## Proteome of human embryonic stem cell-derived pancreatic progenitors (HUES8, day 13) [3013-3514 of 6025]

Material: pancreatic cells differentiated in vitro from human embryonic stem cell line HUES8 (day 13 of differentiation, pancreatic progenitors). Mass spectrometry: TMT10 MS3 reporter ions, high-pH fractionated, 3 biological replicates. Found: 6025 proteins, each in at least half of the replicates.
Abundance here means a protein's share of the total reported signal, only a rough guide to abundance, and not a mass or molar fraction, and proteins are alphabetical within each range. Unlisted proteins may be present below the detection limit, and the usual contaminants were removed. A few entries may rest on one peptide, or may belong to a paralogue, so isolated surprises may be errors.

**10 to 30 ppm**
gene,description
AAGAB,Alpha- and gamma-adaptin-binding protein p34
AAR2,Protein AAR2 homolog
ABLIM1,Actin-binding LIM protein 1
ACAD8,"Isobutyryl-CoA dehydrogenase, mitochondrial"
ACOX3,Peroxisomal acyl-coenzyme A oxidase 3
ACSL5,Long-chain-fatty-acid--CoA ligase 5
ACSS3,"Acyl-CoA synthetase short-chain family member 3, mitochondrial"
ACY1,Aminoacylase-1
AHCTF1,Protein ELYS
AKAP2,
ALG1,Chitobiosyldiphosphodolichol beta-mannosyltransferase
ALG2,"Alpha-1,3/1,6-mannosyltransferase ALG2"
ANKRD28,Serine/threonine-protein phosphatase 6 regulatory ankyrin repeat subunit A
APLP2,Amyloid beta precursor like protein 2
ARF6,ADP-ribosylation factor 6
ARFGEF2,Brefeldin A-inhibited guanine nucleotide-exchange protein 2
ARHGAP18,Rho GTPase-activating protein 18
ARHGAP5,Rho GTPase-activating protein 5
ARHGEF18,Rho guanine nucleotide exchange factor 18
ARHGEF5,Rho guanine nucleotide exchange factor 5
ARID3B,AT-rich interactive domain-containing protein 3B
ARL1,ADP-ribosylation factor-like protein 1
ARL6IP4,ADP-ribosylation factor-like protein 6-interacting protein 4
ARL8A,ADP-ribosylation factor-like protein 8A
ARMC1,Armadillo repeat-containing protein 1
ARMC10,Armadillo repeat-containing protein 10
ARMC8,Armadillo repeat-containing protein 8
ARMCX2,Armadillo repeat-containing X-linked protein 2
ARPIN,Arpin
ASS1,Argininosuccinate synthase
ATG16L1,Autophagy-related protein 16-1
ATL3,Atlastin-3
ATP5J2-PTCD1,
ATP6V1F,V-type proton ATPase subunit F
ATXN7L3B,Ataxin-7-like protein 3B
AUH,"Methylglutaconyl-CoA hydratase, mitochondrial"
BABAM1,BRISC and BRCA1-A complex member 1
BAG4,BAG family molecular chaperone regulator 4
BARD1,BRCA1-associated RING domain protein 1
BCAR1,Breast cancer anti-estrogen resistance protein 1
BCAT2,"Branched-chain-amino-acid aminotransferase, mitochondrial"
BCKDHA,"2-oxoisovalerate dehydrogenase subunit alpha, mitochondrial"
BCL10,B-cell lymphoma/leukemia 10
BCL2L1,Bcl-2-like protein 1
BICD2,Protein bicaudal D homolog 2
BID,BH3-interacting domain death agonist
BLM,RecQ-like DNA helicase BLM
BPGM,Bisphosphoglycerate mutase
BRCC3,Lys-63-specific deubiquitinase BRCC36
BRD2,Bromodomain-containing protein 2
BRD7,Bromodomain-containing protein 7
BRE,
C11orf68,UPF0696 protein C11orf68
C17orf49,
C21orf59,
C2orf47,
C5orf51,
C7orf25,UPF0415 protein C7orf25
C7orf50,
C8orf82,UPF0598 protein C8orf82
CADM1,Cell adhesion molecule 1
CADM4,Cell adhesion molecule 4
CAMK2G,Calcium/calmodulin-dependent protein kinase type II subunit gamma
CAMSAP3,Calmodulin-regulated spectrin-associated protein 3
CAPN7,Calpain-7
CARKD,
CASC3,Protein CASC3
CASP7,Caspase-7
CC2D1B,Coiled-coil and C2 domain-containing protein 1B
CCBL1,
CCDC86,Coiled-coil domain-containing protein 86
CCDC9,Coiled-coil domain-containing protein 9
CCDC94,
CCNB1,G2/mitotic-specific cyclin-B1
CCNK,Cyclin-K
CCZ1,Vacuolar fusion protein CCZ1 homolog
CD63,CD63 antigen
CDC23,Cell division cycle protein 23 homolog
CDC27,Cell division cycle protein 27 homolog
CDC40,Pre-mRNA-processing factor 17
CDK4,Cyclin-dependent kinase 4
CDK6,Cyclin-dependent kinase 6
CDYL,Chromodomain Y-like protein
CENPF,Centromere protein F
CEP170B,Centrosomal protein of 170 kDa protein B
CHAF1A,Chromatin assembly factor 1 subunit A
CHCHD5,Coiled-coil-helix-coiled-coil-helix domain-containing protein 5
CHCHD6,MICOS complex subunit MIC25
CHD1L,Chromodomain-helicase-DNA-binding protein 1-like
CHD7,Chromodomain-helicase-DNA-binding protein 7
CNN1,Calponin-1
COA3,"Cytochrome c oxidase assembly factor 3 homolog, mitochondrial"
COA6,Cytochrome c oxidase assembly factor 6 homolog
COA7,Cytochrome c oxidase assembly factor 7
COG1,Conserved oligomeric Golgi complex subunit 1
COG5,Conserved oligomeric Golgi complex subunit 5
COG8,Conserved oligomeric Golgi complex subunit 8
COL6A1,Collagen alpha-1(VI) chain
COPS7A,COP9 signalosome complex subunit 7a
COPS8,COP9 signalosome complex subunit 8
COQ9,"Ubiquinone biosynthesis protein COQ9, mitochondrial"
CORO1A,Coronin-1A
CREBBP,CREB-binding protein
CTBS,Di-N-acetylchitobiase
CTDSPL2,CTD small phosphatase-like protein 2
CTNNBIP1,Beta-catenin-interacting protein 1
CUX1,
CWC22,Pre-mRNA-splicing factor CWC22 homolog
CYC1,"Cytochrome c1, heme protein, mitochondrial"
CYR61,
DAPK3,Death-associated protein kinase 3
DARS2,"Aspartate--tRNA ligase, mitochondrial"
DCX,Neuronal migration protein doublecortin
DDHD1,Phospholipase DDHD1
DDX54,ATP-dependent RNA helicase DDX54
DENND4C,DENN domain-containing protein 4C
DEPTOR,DEP domain-containing mTOR-interacting protein
DHCR7,7-dehydrocholesterol reductase
DNAJA3,"DnaJ homolog subfamily A member 3, mitochondrial"
DNAJC11,DnaJ homolog subfamily C member 11
DNMT3B,DNA (cytosine-5)-methyltransferase 3B
DOCK6,Dedicator of cytokinesis protein 6
DOPEY2,
DTNBP1,Dysbindin
DUSP12,Dual specificity protein phosphatase 12
DYNLT3,Dynein light chain Tctex-type 3
EED,Polycomb protein EED
EIF2AK4,eIF-2-alpha kinase GCN2
EIF2B4,Translation initiation factor eIF2B subunit delta
ELMOD2,ELMO domain-containing protein 2
ELOF1,Transcription elongation factor 1 homolog
EMC7,Endoplasmic reticulum membrane protein complex subunit 7
EML2,Echinoderm microtubule-associated protein-like 2
EPB41L3,Band 4.1-like protein 3
EPB41L5,Band 4.1-like protein 5
EPHA2,Ephrin type-A receptor 2
EPS8L1,Epidermal growth factor receptor kinase substrate 8-like protein 1
ERCC2,General transcription and DNA repair factor IIH helicase subunit XPD
ERGIC3,Endoplasmic reticulum-Golgi intermediate compartment protein 3
ESF1,ESF1 homolog
ESRP2,Epithelial splicing regulatory protein 2
ETFDH,"Electron transfer flavoprotein-ubiquinone oxidoreductase, mitochondrial"
FABP3,"Fatty acid-binding protein, heart"
FAM91A1,Protein FAM91A1
FAM98A,Protein FAM98A
FANCI,Fanconi anemia group I protein
FBLL1,RNA 2'-O-methyltransferase FBLL1
FCHO2,F-BAR domain only protein 2
FDXR,"NADPH:adrenodoxin oxidoreductase, mitochondrial"
FGD4,"FYVE, RhoGEF and PH domain-containing protein 4"
FHL1,Four and a half LIM domains protein 1
FHL2,Four and a half LIM domains protein 2
FIS1,Mitochondrial fission 1 protein
FKBP14,Peptidyl-prolyl cis-trans isomerase FKBP14
FLYWCH2,FLYWCH family member 2
FNBP1,Formin-binding protein 1
FOCAD,Focadhesin
FOXK1,Forkhead box protein K1
FRAS1,Extracellular matrix organizing protein FRAS1
FTH1,Ferritin heavy chain
GABPA,GA-binding protein alpha chain
GABPB1,GA-binding protein subunit beta-1
GADD45GIP1,Large ribosomal subunit protein mL64
GAMT,Guanidinoacetate N-methyltransferase
GATAD2B,Transcriptional repressor p66-beta
GEMIN6,Gem-associated protein 6
GET4,Golgi to ER traffic protein 4 homolog
GINS3,DNA replication complex GINS protein PSF3
GIT2,ARF GTPase-activating protein GIT2
GJA1,Gap junction alpha-1 protein
GNPAT,Dihydroxyacetone phosphate acyltransferase
GOLPH3L,Golgi phosphoprotein 3-like
GPC6,Glypican-6
GPHN,Gephyrin
GPKOW,G-patch domain and KOW motifs-containing protein
GPX8,Probable glutathione peroxidase 8
GRHL2,Grainyhead-like protein 2 homolog
GSK3A,Glycogen synthase kinase-3 alpha
GSKIP,GSK3B-interacting protein
GSTCD,Glutathione S-transferase C-terminal domain-containing protein
HACL1,2-hydroxyacyl-CoA lyase 1
HARS2,"Histidine--tRNA ligase, mitochondrial"
HAUS3,HAUS augmin-like complex subunit 3
HEATR3,HEAT repeat-containing protein 3
HEATR5B,HEAT repeat-containing protein 5B
HID1,Protein HID1
HIP1,Huntingtin-interacting protein 1
HIST1H1D,
HLA-A,"HLA class I histocompatibility antigen, A alpha chain"
HLCS,Biotin--protein ligase
HM13,Signal peptide peptidase
HMCES,Abasic site processing protein HMCES
HMGN4,High mobility group nucleosome-binding domain-containing protein 4
HMGN5,High mobility group nucleosome-binding domain-containing protein 5
HNMT,Histamine N-methyltransferase
HOMER3,Homer protein homolog 3
HSD17B7,3-keto-steroid reductase/17-beta-hydroxysteroid dehydrogenase 7
HSPB11,
IDH3G,"Isocitrate dehydrogenase [NAD] subunit gamma, mitochondrial"
IDUA,Alpha-L-iduronidase
IGF2,Insulin-like growth factor 2
IGFBP7,Insulin-like growth factor-binding protein 7
IKBKB,Inhibitor of nuclear factor kappa-B kinase subunit beta
IMP4,U3 small nucleolar ribonucleoprotein protein IMP4
INTS9,Integrator complex subunit 9
IRF2BP2,Interferon regulatory factor 2-binding protein 2
IRF3,Interferon regulatory factor 3
ISCA2,"Iron-sulfur cluster assembly 2 homolog, mitochondrial"
ITGA3,Integrin alpha-3
KHDRBS3,"KH domain-containing, RNA-binding, signal transduction-associated protein 3"
KIAA0319L,Dyslexia-associated protein KIAA0319-like protein
KIAA1671,Uncharacterized protein KIAA1671
KIF15,Kinesin-like protein KIF15
KIF21A,Kinesin-like protein KIF21A
KIF23,Kinesin-like protein KIF23
LACTB2,Endoribonuclease LACTB2
LAMC2,Laminin subunit gamma-2
LAMTOR3,Ragulator complex protein LAMTOR3
LARP4,La-related protein 4
LARS2,"Leucine--tRNA ligase, mitochondrial"
LDAH,Lipid droplet-associated hydrolase
LDB1,LIM domain-binding protein 1
LEFTY2,Left-right determination factor 2
LEPREL2,
LIMCH1,LIM and calponin homology domains-containing protein 1
LMO7,LIM domain only protein 7
LPIN3,Phosphatidate phosphatase LPIN3
LRCH3,DISP complex protein LRCH3
LRCH4,Leucine-rich repeat and calponin homology domain-containing protein 4
LRRC1,Leucine-rich repeat-containing protein 1
LRSAM1,E3 ubiquitin-protein ligase LRSAM1
LSM1,U6 snRNA-associated Sm-like protein LSm1
LSM5,U6 snRNA-associated Sm-like protein LSm5
LSR,Lipolysis-stimulated lipoprotein receptor
LYAR,Cell growth-regulating nucleolar protein
MAGED1,Melanoma-associated antigen D1
MAK16,Protein MAK16 homolog
MALT1,Mucosa-associated lymphoid tissue lymphoma translocation protein 1
MAP1LC3B,Microtubule-associated protein 1 light chain 3 beta
MAP2K7,Dual specificity mitogen-activated protein kinase kinase 7
MAP3K7,Mitogen-activated protein kinase kinase kinase 7
MAP4K5,Mitogen-activated protein kinase kinase kinase kinase 5
MAPK9,Mitogen-activated protein kinase 9
MAPRE3,Microtubule-associated protein RP/EB family member 3
MCCC1,"Methylcrotonoyl-CoA carboxylase subunit alpha, mitochondrial"
MDK,Midkine
ME1,NADP-dependent malic enzyme
MECR,"Enoyl-[acyl-carrier-protein] reductase, mitochondrial"
MED15,Mediator of RNA polymerase II transcription subunit 15
MED18,Mediator of RNA polymerase II transcription subunit 18
MED22,Mediator of RNA polymerase II transcription subunit 22
MED24,Mediator of RNA polymerase II transcription subunit 24
MED29,Mediator of RNA polymerase II transcription subunit 29
MED6,Mediator of RNA polymerase II transcription subunit 6
METTL13,eEF1A lysine and N-terminal methyltransferase
MFAP2,Microfibrillar-associated protein 2
MGME1,Mitochondrial genome maintenance exonuclease 1
MICALL1,MICAL-like protein 1
MIEN1,Migration and invasion enhancer 1
MIOS,GATOR2 complex protein MIOS
MMTAG2,Multiple myeloma tumor-associated protein 2
MNAT1,CDK-activating kinase assembly factor MAT1
MOCS3,Adenylyltransferase and sulfurtransferase MOCS3
MORF4L2,Mortality factor 4-like protein 2
MPDU1,Mannose-P-dolichol utilization defect 1 protein
MPHOSPH6,M-phase phosphoprotein 6
MRPL14,Large ribosomal subunit protein uL14m
MRPL30,Large ribosomal subunit protein uL30m
MRPL32,Large ribosomal subunit protein bL32m
MRPL4,Large ribosomal subunit protein uL4m
MRPL40,Large ribosomal subunit protein mL40
MRPL41,Large ribosomal subunit protein mL41
MRPL50,Large ribosomal subunit protein mL50
MRPL53,Large ribosomal subunit protein mL53
MRPL55,Large ribosomal subunit protein mL55
MRPL57,Large ribosomal subunit protein mL63
MRPL9,Large ribosomal subunit protein bL9m
MRPS16,Small ribosomal subunit protein bS16m
MRPS18A,Large ribosomal subunit protein mL66
MRPS26,Small ribosomal subunit protein mS26
MRPS6,Small ribosomal subunit protein bS6m
MSH3,DNA mismatch repair protein Msh3
MTCH1,Mitochondrial carrier homolog 1
MTMR6,"Phosphatidylinositol-3,5-bisphosphate 3-phosphatase MTMR6"
MTPAP,"Poly(A) RNA polymerase, mitochondrial"
MTX1,Metaxin-1
MXRA7,Matrix-remodeling-associated protein 7
MYD88,Myeloid differentiation primary response protein MyD88
NAA35,"N-alpha-acetyltransferase 35, NatC auxiliary subunit"
NCDN,Neurochondrin
NCOR1,Nuclear receptor corepressor 1
NDC80,Kinetochore protein NDC80 homolog
NDNL2,
NDRG3,Protein NDRG3
NDUFA13,NADH dehydrogenase [ubiquinone] 1 alpha subcomplex subunit 13
NDUFA3,NADH dehydrogenase [ubiquinone] 1 alpha subcomplex subunit 3
NDUFB11,"NADH dehydrogenase [ubiquinone] 1 beta subcomplex subunit 11, mitochondrial"
NDUFV3,"NADH dehydrogenase [ubiquinone] flavoprotein 3, mitochondrial"
NEMF,Ribosome quality control complex subunit NEMF
NEU1,Sialidase-1
NIFK,MKI67 FHA domain-interacting nucleolar phosphoprotein
NIP7,60S ribosome subunit biogenesis protein NIP7 homolog
NMRAL1,NmrA-like family domain-containing protein 1
NO66,
NOC4L,Nucleolar complex protein 4 homolog
NOL9,Polynucleotide 5'-hydroxyl-kinase NOL9
NOVA2,RNA-binding protein Nova-2
NR2F6,Nuclear receptor subfamily 2 group F member 6
NSA2,Ribosome biogenesis protein NSA2 homolog
NT5C,"5'(3')-deoxyribonucleotidase, cytosolic type"
NUCKS1,Nuclear ubiquitous casein and cyclin-dependent kinase substrate 1
NUDT12,NAD-capped RNA hydrolase NUDT12
NUDT3,Diphosphoinositol polyphosphate phosphohydrolase 1
NVL,Nuclear valosin-containing protein-like
NXT1,NTF2-related export protein 1
OCLN,Occludin
ORC3,Origin recognition complex subunit 3
OSBPL11,Oxysterol-binding protein-related protein 11
OSBPL2,Oxysterol-binding protein-related protein 2
OSGEP,tRNA N6-adenosine threonylcarbamoyltransferase
PALM,Paralemmin-1
PATL1,Protein PAT1 homolog 1
PBX1,Pre-B-cell leukemia transcription factor 1
PDLIM4,PDZ and LIM domain protein 4
PDXP,Chronophin
PEG10,Retrotransposon-derived protein PEG10
PGM2L1,"Glucose 1,6-bisphosphate synthase"
PHC2,Polyhomeotic-like protein 2
PHF14,PHD finger protein 14
PHKA1,"Phosphorylase b kinase regulatory subunit alpha, skeletal muscle isoform"
PIK3R4,Phosphoinositide 3-kinase regulatory subunit 4
PLD1,Phospholipase D1
PLEKHG3,Pleckstrin homology domain-containing family G member 3
PML,Protein PML
PNISR,Arginine/serine-rich protein PNISR
POGLUT1,Protein O-glucosyltransferase 1
POLA1,DNA polymerase alpha catalytic subunit
POLD3,DNA polymerase delta subunit 3
POLE3,DNA polymerase epsilon subunit 3
POLR1A,DNA-directed RNA polymerase I subunit RPA1
POLR2D,DNA-directed RNA polymerase II subunit RPB4
POLR2I,DNA-directed RNA polymerase II subunit RPB9
POLR3A,DNA-directed RNA polymerase III subunit RPC1
PON2,Serum paraoxonase/arylesterase 2
PPIP5K2,Inositol hexakisphosphate and diphosphoinositol-pentakisphosphate kinase 2
PPM1F,Protein phosphatase 1F
PPP1CC,Serine/threonine-protein phosphatase PP1-gamma catalytic subunit
PPP1R2,Protein phosphatase inhibitor 2
PREB,Guanine nucleotide-exchange factor SEC12
PRIM1,DNA primase small subunit
PRIM2,DNA primase large subunit
PRKACB,cAMP-dependent protein kinase catalytic subunit beta
PRKAG1,5'-AMP-activated protein kinase subunit gamma-1
PRKCD,Protein kinase C delta type
PRKD2,Serine/threonine-protein kinase D2
PSME4,Proteasome activator complex subunit 4
PSMF1,Proteasome inhibitor PI31 subunit
PTP4A2,Protein tyrosine phosphatase type IVA 2
PTPN2,Tyrosine-protein phosphatase non-receptor type 2
PTRH2,"Peptidyl-tRNA hydrolase 2, mitochondrial"
PWP2,Periodic tryptophan protein 2 homolog
PYCRL,
QTRT1,Queuine tRNA-ribosyltransferase catalytic subunit 1
RAB8B,Ras-related protein Rab-8B
RABEP2,Rab GTPase-binding effector protein 2
RABGGTA,Geranylgeranyl transferase type-2 subunit alpha
RAD23A,UV excision repair protein RAD23 homolog A
RANBP9,Ran-binding protein 9
RAP2B,Ras-related protein Rap-2b
RASA1,Ras GTPase-activating protein 1
RB1,Retinoblastoma-associated protein
RBFOX2,RNA binding protein fox-1 homolog 2
RBM42,RNA-binding protein 42
RBM7,RNA-binding protein 7
RBX1,E3 ubiquitin-protein ligase RBX1
RCL1,RNA 3'-terminal phosphate cyclase-like protein
RCOR2,REST corepressor 2
REEP6,Receptor expression-enhancing protein 6
RELA,Transcription factor p65
RHOT2,Mitochondrial Rho GTPase 2
RNASEH2C,Ribonuclease H2 subunit C
RNF213,E3 ubiquitin-protein ligase RNF213
RPIA,Ribose-5-phosphate isomerase
RPL26L1,Ribosomal protein uL24-like
RPRD2,Regulation of nuclear pre-mRNA domain-containing protein 2
RPS4Y1,"Small ribosomal subunit protein eS4, Y isoform 1"
RRP1,Ribosomal RNA processing protein 1 homolog A
SAMM50,Sorting and assembly machinery component 50 homolog
SAP30,Histone deacetylase complex subunit SAP30
SAR1B,Small COPII coat GTPase SAR1B
SARM1,NAD(+) hydrolase SARM1
SBNO1,Protein strawberry notch homolog 1
SCAMP2,Secretory carrier-associated membrane protein 2
SCLY,Selenocysteine lyase
SCRN2,Secernin-2
SDAD1,Protein SDA1 homolog
SEC11C,Signal peptidase complex catalytic subunit SEC11C
SEC61A1,Protein transport protein Sec61 subunit alpha isoform 1
SEC61B,Protein transport protein Sec61 subunit beta
SEC62,Translocation protein SEC62
SEC63,Translocation protein SEC63 homolog
SEPTIN6,Septin-6
SERPING1,Plasma protease C1 inhibitor
SETDB1,Histone-lysine N-methyltransferase SETDB1
SHC1,SHC-transforming protein 1
SHROOM3,Protein Shroom3
SIRT1,NAD-dependent protein deacetylase sirtuin-1
SLBP,Histone RNA hairpin-binding protein
SLC12A2,Solute carrier family 12 member 2
SLC12A7,Solute carrier family 12 member 7
SLC25A22,Mitochondrial glutamate carrier 1
SLC2A1,"Solute carrier family 2, facilitated glucose transporter member 1"
SLC35B2,Adenosine 3'-phospho 5'-phosphosulfate transporter 1
SLIT3,Slit homolog 3 protein
SMAD5,Mothers against decapentaplegic homolog 5
SMYD5,Protein-lysine N-trimethyltransferase SMYD5
SNTB1,Beta-1-syntrophin
SNX4,Sorting nexin-4
SORBS1,Sorbin and SH3 domain-containing protein 1
SPC24,Kinetochore protein Spc24
SPCS1,Signal peptidase complex subunit 1
SPEN,Msx2-interacting protein
SRPK2,SRSF protein kinase 2
SRPRB,Signal recognition particle receptor subunit beta
SRSF12,Serine/arginine-rich splicing factor 12
STAT2,Signal transducer and activator of transcription 2
STK38,Serine/threonine-protein kinase 38
STK38L,Serine/threonine-protein kinase 38-like
STK39,STE20/SPS1-related proline-alanine-rich protein kinase
SUDS3,Sin3 histone deacetylase corepressor complex component SDS3
SUGP1,SURP and G-patch domain-containing protein 1
SUN2,SUN domain-containing protein 2
SURF4,Surfeit locus protein 4
TACC3,Transforming acidic coiled-coil-containing protein 3
TAF4,Transcription initiation factor TFIID subunit 4
TAOK1,Serine/threonine-protein kinase TAO1
TARBP2,RISC-loading complex subunit TARBP2
TBC1D17,TBC1 domain family member 17
TBC1D4,TBC1 domain family member 4
TCEAL4,Transcription elongation factor A protein-like 4
THOC6,THO complex subunit 6
TIMM8A,Mitochondrial import inner membrane translocase subunit Tim8 A
TLDC1,
TLE3,Transducin-like enhancer protein 3
TMED1,Transmembrane emp24 domain-containing protein 1
TMED3,Transmembrane emp24 domain-containing protein 3
TMEM109,Voltage-gated monoatomic cation channel TMEM109
TMEM2,
TMLHE,"Trimethyllysine dioxygenase, mitochondrial"
TMX3,Protein disulfide-isomerase TMX3
TNS3,Tensin-3
TOM1,Target of Myb1 membrane trafficking protein
TOMM22,Mitochondrial import receptor subunit TOM22 homolog
TOMM40,Mitochondrial import receptor subunit TOM40 homolog
TOR1A,Torsin-1A
TOR1B,Torsin-1B
TPRKB,EKC/KEOPS complex subunit TPRKB
TRAPPC4,Trafficking protein particle complex subunit 4
TRAPPC8,Trafficking protein particle complex subunit 8
TRIM2,Tripartite motif-containing protein 2
TRIP13,Pachytene checkpoint protein 2 homolog
TRMT11,tRNA (guanine(10)-N(2))-methyltransferase TRMT11
TRPT1,tRNA 2'-phosphotransferase 1
TSC22D4,TSC22 domain family protein 4
TSPAN10,Tetraspanin-10
TSPAN6,Tetraspanin-6
TSSC4,U5 small nuclear ribonucleoprotein TSSC4
TTC17,Tetratricopeptide repeat protein 17
TUBGCP3,Gamma-tubulin complex component 3
UAP1,UDP-N-acetylhexosamine pyrophosphorylase
UBA52,Ubiquitin-ribosomal protein eL40 fusion protein
UBE2A,Ubiquitin-conjugating enzyme E2 A
UBE2G1,Ubiquitin-conjugating enzyme E2 G1
UBE2Q1,Ubiquitin-conjugating enzyme E2 Q1
UBE2R2,Ubiquitin-conjugating enzyme E2 R2
UBL4A,Ubiquitin-like protein 4A
UBP1,Upstream-binding protein 1
UBQLN2,Ubiquilin-2
UCKL1,Uridine-cytidine kinase-like 1
UTP14A,U3 small nucleolar RNA-associated protein 14 homolog A
VCAN,Versican core protein
VCPIP1,Deubiquitinating protein VCPIP1
VPS11,Vacuolar protein sorting-associated protein 11 homolog
VPS41,Vacuolar protein sorting-associated protein 41 homolog
VWA5A,von Willebrand factor A domain-containing protein 5A
WASH3P,Putative WAS protein family homolog 3
WDR44,WD repeat-containing protein 44
WDR45B,WD repeat domain phosphoinositide-interacting protein 3
WHSC1,
WIZ,Protein Wiz
WRNIP1,ATPase WRNIP1
XPO4,Exportin-4
YIPF5,Protein YIPF5
ZC3H6,Zinc finger CCCH domain-containing protein 6
ZFPL1,Zinc finger protein-like 1
ZGPAT,Zinc finger CCCH-type with G patch domain-containing protein
ZNF185,Zinc finger protein 185
ZNF24,Zinc finger protein 24
ZNF428,Zinc finger protein 428
ZNF462,Zinc finger protein 462
ZNF622,Cytoplasmic 60S subunit biogenesis factor ZNF622
ZNF844,Zinc finger protein 844